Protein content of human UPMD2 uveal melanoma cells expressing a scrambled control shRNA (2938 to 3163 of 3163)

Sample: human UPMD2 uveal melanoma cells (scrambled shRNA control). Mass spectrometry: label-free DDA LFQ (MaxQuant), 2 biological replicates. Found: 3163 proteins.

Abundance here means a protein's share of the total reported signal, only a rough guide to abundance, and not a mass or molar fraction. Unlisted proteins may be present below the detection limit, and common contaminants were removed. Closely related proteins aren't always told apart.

2938. WASH6P (WAS protein family homolog 6); 5.1 ppm
2939. CARS2 (Probable cysteine--tRNA ligase, mitochondrial); 5.1 ppm
2940. EPHX2 (Bifunctional epoxide hydrolase 2); 5.1 ppm
2941. ERBIN (Erbin); 5.1 ppm
2942. TRAF2 (TNF receptor-associated factor 2); 5.1 ppm
2943. RBCK1 (RanBP-type and C3HC4-type zinc finger-containing protein 1); 5.1 ppm
2944. HYCC1 (Hyccin); 5 ppm
2945. TTC13 (Tetratricopeptide repeat protein 13); 5 ppm
2946. OXSM (3-oxoacyl-[acyl-carrier-protein] synthase, mitochondrial); 5 ppm
2947. PRUNE1 (Exopolyphosphatase PRUNE1); 4.9 ppm
2948. TAP2 (Antigen peptide transporter 2); 4.9 ppm
2949. SH3BP1/BARGIN (SH3 domain-binding protein 1); 4.9 ppm
2950. RNF31 (E3 ubiquitin-protein ligase RNF31); 4.9 ppm
2951. COMMD9 (COMM domain-containing protein 9); 4.9 ppm
2952. DCUN1D5 (DCN1-like protein 5); 4.9 ppm
2953. PARP4 (Protein mono-ADP-ribosyltransferase PARP4); 4.8 ppm
2954. MIOS (GATOR2 complex protein MIOS); 4.8 ppm
2955. DHX29 (ATP-dependent RNA helicase DHX29); 4.8 ppm
2956. SON (Protein SON); 4.8 ppm
2957. HSPE1-MOB4 (10 kDa heat shock protein, mitochondrial); 4.7 ppm
2958. PHKG2 (Phosphorylase b kinase gamma catalytic chain, liver/testis isoform); 4.7 ppm
2959. ITGA2 (Integrin alpha-2); 4.7 ppm
2960. TBC1D22A (TBC1 domain family member 22A); 4.6 ppm
2961. IFRD1 (Interferon-related developmental regulator 1); 4.6 ppm
2962. PPP1R16A (Protein phosphatase 1 regulatory subunit 16A); 4.6 ppm
2963. PFDN4 (Prefoldin subunit 4); 4.6 ppm
2964. USP19 (Ubiquitin carboxyl-terminal hydrolase 19); 4.6 ppm
2965. SEPSECS (O-phosphoseryl-tRNA(Sec) selenium transferase); 4.6 ppm
2966. TMEM165 (Putative divalent cation/proton antiporter TMEM165); 4.6 ppm
2967. MLIP (Muscular LMNA-interacting protein); 4.6 ppm
2968. NAPG (Gamma-soluble NSF attachment protein); 4.6 ppm
2969. GOSR2 (Golgi SNAP receptor complex member 2); 4.6 ppm
2970. MTSS2 (Protein MTSS 2); 4.5 ppm
2971. TRNT1 (CCA tRNA nucleotidyltransferase 1, mitochondrial); 4.5 ppm
2972. GNPAT (Dihydroxyacetone phosphate acyltransferase); 4.5 ppm
2973. RBM33 (RNA-binding protein 33); 4.5 ppm
2974. XYLT1 (Xylosyltransferase 1); 4.5 ppm
2975. ZC3H4 (Zinc finger CCCH domain-containing protein 4); 4.5 ppm
2976. LRWD1 (Leucine-rich repeat and WD repeat-containing protein 1); 4.5 ppm
2977. POLR3E (DNA-directed RNA polymerase III subunit RPC5); 4.4 ppm
2978. GRK2 (Beta-adrenergic receptor kinase 1); 4.4 ppm
2979. ABHD17B (Alpha/beta hydrolase domain-containing protein 17B); 4.4 ppm
2980. PIEZO1 (Piezo-type mechanosensitive ion channel component 1); 4.4 ppm
2981. LARP4B (La-related protein 4B); 4.4 ppm
2982. FCHO2 (F-BAR domain only protein 2); 4.4 ppm
2983. AP1S2 (AP-1 complex subunit sigma-2); 4.4 ppm
2984. STARD7 (StAR-related lipid transfer protein 7, mitochondrial); 4.4 ppm
2985. CKB (Creatine kinase B-type); 4.3 ppm
2986. FAU (Ubiquitin-like FUBI-ribosomal protein eS30 fusion protein); 4.3 ppm
2987. MBOAT7 (Membrane-bound acylglycerophosphatidylinositol O-acyltransferase MBOAT7); 4.3 ppm
2988. TTC28 (Tetratricopeptide repeat protein 28); 4.3 ppm
2989. ABL2 (Tyrosine-protein kinase ABL2); 4.3 ppm
2990. PCID2 (PCI domain-containing protein 2); 4.3 ppm
2991. PIK3R2 (Phosphatidylinositol 3-kinase regulatory subunit beta); 4.3 ppm
2992. DDB2 (DNA damage-binding protein 2); 4.3 ppm
2993. NF2 (Merlin); 4.3 ppm
2994. RARS2 (Probable arginine--tRNA ligase, mitochondrial); 4.3 ppm
2995. LAMTOR4 (Ragulator complex protein LAMTOR4); 4.3 ppm
2996. IAH1 (Isoamyl acetate-hydrolyzing esterase 1 homolog); 4.3 ppm
2997. NDUFS8 (NADH dehydrogenase [ubiquinone] iron-sulfur protein 8, mitochondrial); 4.3 ppm
2998. WIZ (Protein Wiz); 4.2 ppm
2999. ERAL1 (GTPase Era, mitochondrial); 4.2 ppm
3000. ZC3H7B (Zinc finger CCCH domain-containing protein 7B); 4.2 ppm
3001. LSM2 (U6 snRNA-associated Sm-like protein LSm2); 4.2 ppm
3002. MAP7D1 (MAP7 domain-containing protein 1); 4.2 ppm
3003. PTEN (Phosphatidylinositol 3,4,5-trisphosphate 3-phosphatase and dual-specificity protein phosphatase PTEN); 4.2 ppm
3004. GGPS1 (Geranylgeranyl pyrophosphate synthase); 4.2 ppm
3005. PCCA (Propionyl-CoA carboxylase alpha chain, mitochondrial); 4.2 ppm
3006. SLC67A1 (Solute carrier family 67 member A1); 4.2 ppm
3007. TMEM65 (Transmembrane protein 65); 4.2 ppm
3008. NEK7 (Serine/threonine-protein kinase Nek7); 4.1 ppm
3009. NUBPL (Iron-sulfur cluster transfer protein NUBPL); 4.1 ppm
3010. OSTF1 (Osteoclast-stimulating factor 1); 4.1 ppm
3011. DDX56 (Probable ATP-dependent RNA helicase DDX56); 4.1 ppm
3012. CTH (Cystathionine gamma-lyase); 4.1 ppm
3013. APIP (Methylthioribulose-1-phosphate dehydratase); 4.1 ppm
3014. LRCH4 (Leucine-rich repeat and calponin homology domain-containing protein 4); 4 ppm
3015. KIF13A (Kinesin-like protein KIF13A); 4 ppm
3016. HMGN1 (Non-histone chromosomal protein HMG-14); 4 ppm
3017. RBM17 (Splicing factor 45); 4 ppm
3018. MFSD10 (Major facilitator superfamily domain-containing protein 10); 4 ppm
3019. AP5B1 (AP-5 complex subunit beta-1); 4 ppm
3020. ARAF (Serine/threonine-protein kinase A-Raf); 3.9 ppm
3021. RBM12B (RNA-binding protein 12B); 3.9 ppm
3022. HPS1 (BLOC-3 complex member HPS1); 3.9 ppm
3023. POLB (DNA polymerase beta); 3.9 ppm
3024. TAB1 (TGF-beta-activated kinase 1 and MAP3K7-binding protein 1); 3.9 ppm
3025. BNIP2 (BCL2/adenovirus E1B 19 kDa protein-interacting protein 2); 3.9 ppm
3026. MICALL1 (MICAL-like protein 1); 3.9 ppm
3027. PPP1R21 (Protein phosphatase 1 regulatory subunit 21); 3.8 ppm
3028. PHKA1 (Phosphorylase b kinase regulatory subunit alpha, skeletal muscle isoform); 3.8 ppm
3029. VIRMA (Protein virilizer homolog); 3.8 ppm
3030. KIT (Mast/stem cell growth factor receptor Kit); 3.8 ppm
3031. NOL7 (U3 small nucleolar RNA-associated protein NOL7); 3.8 ppm
3032. CDK5 (Cyclin-dependent kinase 5); 3.8 ppm
3033. AAK1 (AP2-associated protein kinase 1); 3.7 ppm
3034. ORC3 (Origin recognition complex subunit 3); 3.7 ppm
3035. APOOL (MICOS complex subunit MIC27); 3.7 ppm
3036. FMNL3 (Formin-like protein 3); 3.7 ppm
3037. REPS1 (RalBP1-associated Eps domain-containing protein 1); 3.7 ppm
3038. GNAO1 (Guanine nucleotide-binding protein G(o) subunit alpha); 3.7 ppm
3039. CDK7 (Cyclin-dependent kinase 7); 3.7 ppm
3040. GALNS (N-acetylgalactosamine-6-sulfatase); 3.7 ppm
3041. DPH2 (2-(3-amino-3-carboxypropyl)histidine synthase subunit 2); 3.6 ppm
3042. PLCB3 (1-phosphatidylinositol 4,5-bisphosphate phosphodiesterase beta-3); 3.6 ppm
3043. PSMG2 (Proteasome assembly chaperone 2); 3.6 ppm
3044. CHMP7 (Charged multivesicular body protein 7); 3.6 ppm
3045. IRF2BPL (Probable E3 ubiquitin-protein ligase IRF2BPL); 3.6 ppm
3046. USP4 (Ubiquitin carboxyl-terminal hydrolase 4); 3.6 ppm
3047. MRPS25 (Small ribosomal subunit protein mS25); 3.6 ppm
3048. TSC1 (Hamartin); 3.6 ppm
3049. REEP6 (Receptor expression-enhancing protein 6); 3.5 ppm
3050. IPO8 (Importin-8); 3.5 ppm
3051. DPM3 (Dolichol-phosphate mannosyltransferase subunit 3); 3.5 ppm
3052. PNO1 (RNA-binding protein PNO1); 3.5 ppm
3053. TIMM10B (Mitochondrial import inner membrane translocase subunit Tim10 B); 3.5 ppm
3054. PCF11 (Pre-mRNA cleavage complex 2 protein Pcf11); 3.5 ppm
3055. INTS2 (Integrator complex subunit 2); 3.5 ppm
3056. TDRKH (Tudor and KH domain-containing protein); 3.4 ppm
3057. NRBP2 (Nuclear receptor-binding protein 2); 3.4 ppm
3058. HERC2 (E3 ubiquitin-protein ligase HERC2); 3.4 ppm
3059. HPS3 (BLOC-2 complex member HPS3); 3.4 ppm
3060. SUOX (Sulfite oxidase, mitochondrial); 3.4 ppm
3061. NUP35 (Nucleoporin NUP35); 3.4 ppm
3062. PPP1R10 (Serine/threonine-protein phosphatase 1 regulatory subunit 10); 3.4 ppm
3063. ZC3H13 (Zinc finger CCCH domain-containing protein 13); 3.4 ppm
3064. AKAP13 (A-kinase anchor protein 13); 3.3 ppm
3065. PALMD (Palmdelphin); 3.3 ppm
3066. TMF1 (TATA element modulatory factor); 3.3 ppm
3067. CCDC86 (Coiled-coil domain-containing protein 86); 3.3 ppm
3068. MED14 (Mediator of RNA polymerase II transcription subunit 14); 3.3 ppm
3069. INTS11 (Integrator complex subunit 11); 3.2 ppm
3070. AGA (N(4)-(beta-N-acetylglucosaminyl)-L-asparaginase); 3.2 ppm
3071. TOR4A (Torsin-4A); 3.2 ppm
3072. NLRX1 (NLR family member X1); 3.2 ppm
3073. BRD1 (Bromodomain-containing protein 1); 3.2 ppm
3074. FNIP1 (Folliculin-interacting protein 1); 3.2 ppm
3075. WARS2 (Tryptophan--tRNA ligase, mitochondrial); 3.2 ppm
3076. THBS4 (Thrombospondin-4); 3.2 ppm
3077. RTF2 (Replication termination factor 2); 3.2 ppm
3078. PTAR1 (Protein prenyltransferase alpha subunit repeat-containing protein 1); 3.1 ppm
3079. SORL1 (Sortilin-related receptor); 3.1 ppm
3080. TACC2 (Transforming acidic coiled-coil-containing protein 2); 3.1 ppm
3081. GLMN (Glomulin); 3.1 ppm
3082. NOP9 (Nucleolar protein 9); 3.1 ppm
3083. NOL10 (Nucleolar protein 10); 3 ppm
3084. NCALD (Neurocalcin-delta); 3 ppm
3085. ATP8B2 (Phospholipid-transporting ATPase ID); 3 ppm
3086. CMSS1 (Protein CMSS1); 3 ppm
3087. SF3B4 (Splicing factor 3B subunit 4); 3 ppm
3088. AGPAT1 (1-acyl-sn-glycerol-3-phosphate acyltransferase alpha); 3 ppm
3089. PIGA (Phosphatidylinositol N-acetylglucosaminyltransferase subunit A); 3 ppm
3090. SUGP1 (SURP and G-patch domain-containing protein 1); 2.9 ppm
3091. SLC4A7 (Anion exchange protein); 2.8 ppm
3092. LCP1 (Plastin-2); 2.8 ppm
3093. TMEM106B (Transmembrane protein 106B); 2.8 ppm
3094. UAP1 (UDP-N-acetylhexosamine pyrophosphorylase); 2.7 ppm
3095. FIBP (Acidic fibroblast growth factor intracellular-binding protein); 2.7 ppm
3096. MPV17 (Mitochondrial inner membrane protein Mpv17); 2.7 ppm
3097. UBQLN4 (Ubiquilin-4); 2.7 ppm
3098. SLC5A6 (Sodium-dependent multivitamin transporter); 2.7 ppm
3099. NOP10 (H/ACA ribonucleoprotein complex subunit 3); 2.6 ppm
3100. HDAC5 (Histone deacetylase 5); 2.6 ppm
3101. ZNF428 (Zinc finger protein 428); 2.6 ppm
3102. GDE1 (Glycerophosphodiester phosphodiesterase 1); 2.6 ppm
3103. PDK3 ([Pyruvate dehydrogenase (acetyl-transferring)] kinase isozyme 3, mitochondrial); 2.6 ppm
3104. CETN2 (Centrin-2); 2.6 ppm
3105. ACOX3 (Peroxisomal acyl-coenzyme A oxidase 3); 2.6 ppm
3106. PRUNE2 (Protein prune homolog 2); 2.5 ppm
3107. TRIP10 (Cdc42-interacting protein 4); 2.5 ppm
3108. CUX1 (Homeobox protein cut-like 1); 2.5 ppm
3109. RNF2 (E3 ubiquitin-protein ligase RING2); 2.5 ppm
3110. ABCC4 (ATP-binding cassette sub-family C member 4); 2.5 ppm
3111. FADD (FAS-associated death domain protein); 2.5 ppm
3112. INTS14 (Integrator complex subunit 14); 2.4 ppm
3113. HEATR6 (HEAT repeat-containing protein 6); 2.4 ppm
3114. JMJD6 (Bifunctional arginine demethylase and lysyl-hydroxylase JMJD6); 2.4 ppm
3115. PEX5 (Peroxisomal targeting signal 1 receptor); 2.4 ppm
3116. RAB3IL1 (Guanine nucleotide exchange factor for Rab-3A); 2.4 ppm
3117. MATN2 (Matrilin-2); 2.4 ppm
3118. SLC29A1 (Equilibrative nucleoside transporter 1); 2.3 ppm
3119. TUT7 (Terminal uridylyltransferase 7); 2.2 ppm
3120. ECD (Protein ecdysoneless homolog); 2.2 ppm
3121. KAT7 (Histone acetyltransferase KAT7); 2.2 ppm
3122. ABCC10 (ATP-binding cassette sub-family C member 10); 2.2 ppm
3123. UBR3 (E3 ubiquitin-protein ligase UBR3); 2.1 ppm
3124. TPRKB (EKC/KEOPS complex subunit TPRKB); 2.1 ppm
3125. TRPM4 (Transient receptor potential cation channel subfamily M member 4); 2.1 ppm
3126. MARS2 (Methionine--tRNA ligase, mitochondrial); 2 ppm
3127. ARK2N (Protein ARK2N); 2 ppm
3128. PXN (Paxillin); 1.9 ppm
3129. PIK3R1 (Phosphatidylinositol 3-kinase regulatory subunit alpha); 1.9 ppm
3130. DEF6 (Differentially expressed in FDCP 6 homolog); 1.9 ppm
3131. PSEN2 (Presenilin-2); 1.8 ppm
3132. SHPRH (E3 ubiquitin-protein ligase SHPRH); 1.8 ppm
3133. SREBF1 (Sterol regulatory element-binding protein 1); 1.8 ppm
3134. RHOBTB3 (Rho-related BTB domain-containing protein 3); 1.7 ppm
3135. ABCB7 (Iron-sulfur clusters transporter ABCB7, mitochondrial); 1.7 ppm
3136. RMC1 (Regulator of MON1-CCZ1 complex); 1.7 ppm
3137. TRMU (Mitochondrial tRNA-specific 2-thiouridylase 1); 1.7 ppm
3138. MRPS10 (Small ribosomal subunit protein uS10m); 1.6 ppm
3139. POLR1G (DNA-directed RNA polymerase I subunit RPA34); 1.6 ppm
3140. POM121C/POM121 (Nuclear envelope pore membrane protein POM 121C); 1.6 ppm
3141. MINPP1 (Multiple inositol polyphosphate phosphatase 1); 1.6 ppm
3142. MAN2A2 (Alpha-mannosidase 2x); 1.6 ppm
3143. SMYD2 (N-lysine methyltransferase SMYD2); 1.6 ppm
3144. ZFP91 (E3 ubiquitin-protein ligase ZFP91); 1.5 ppm
3145. SLC6A15 (Sodium-dependent neutral amino acid transporter B(0)AT2); 1.5 ppm
3146. EDNRB (Endothelin receptor type B); 1.5 ppm
3147. WASF3 (Actin-binding protein WASF3); 1.4 ppm
3148. THBS2 (Thrombospondin-2); 1.3 ppm
3149. CBX8 (Chromobox protein homolog 8); 1.3 ppm
3150. SNX19 (Sorting nexin-19); 1.3 ppm
3151. RABGAP1L (Rab GTPase-activating protein 1-like); 1.1 ppm
3152. NUDT12 (NAD-capped RNA hydrolase NUDT12); 1.1 ppm
3153. MTMR14 (Phosphatidylinositol-3,5-bisphosphate 3-phosphatase MTMR14); 1.1 ppm
3154. USP9Y (Ubiquitin carboxyl-terminal hydrolase 9Y); 1.1 ppm
3155. MARK3 (MAP/microtubule affinity-regulating kinase 3); 1 ppm
3156. SDR39U1 (Epimerase family protein SDR39U1); 1 ppm
3157. TRIM24 (Transcription intermediary factor 1-alpha); 1 ppm
3158. GPRIN3 (G protein-regulated inducer of neurite outgrowth 3); 0.99 ppm
3159. SPHK2 (Sphingosine kinase 2); 0.51 ppm
3160. TOMM7 (Mitochondrial import receptor subunit TOM7 homolog); 0.51 ppm
3161. ESRRA/ESRRB (Steroid hormone receptor ERR1); 0.25 ppm
3162. TDP1 (Tyrosyl-DNA phosphodiesterase 1); 0.17 ppm
3163. ZNF574 (Zinc finger protein 574); 0.17 ppm